# TSC22 domain family, member 1 (tsc22d1), Danio rerio

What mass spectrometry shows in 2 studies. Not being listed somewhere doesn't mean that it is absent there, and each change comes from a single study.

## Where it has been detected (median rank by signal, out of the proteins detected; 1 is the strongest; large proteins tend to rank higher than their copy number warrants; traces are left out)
- atrium [#2700 of 5300 (1 study)]
- ventricle [#2900 of 5000 (1 study)]
- larval trunk [#3900 of 5700 (1 study)]